Title: NT5E (5'-nucleotidase), Equus caballus

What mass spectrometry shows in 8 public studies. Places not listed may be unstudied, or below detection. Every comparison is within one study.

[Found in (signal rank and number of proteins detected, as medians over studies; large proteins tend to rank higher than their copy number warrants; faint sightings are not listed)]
• seminal plasma [no. 32 of 550 (1 study)]
• common digital extensor tendon [no. 170 of 3800 (1 study)]
• superficial digital flexor tendon [no. 210 of 4600 (1 study)]
• articular cartilage [no. 200 of 3000 (1 study)]
• deep digital flexor tendon [no. 230 of 3900 (1 study)]
• right atrium [no. 680 of 3900 (2 studies, 620 to 750)]
• left ventricle [no. 790 of 3600 (2 studies, 780 to 800)]
• right ventricle [no. 1000 of 4600 (1 study)]
• myofibroblasts [no. 900 of 3200 (1 study)]
• left atrium [no. 880 of 3100 (3 studies, 640 to 950)]
• endometrium [no. 810 of 2000 (1 study)]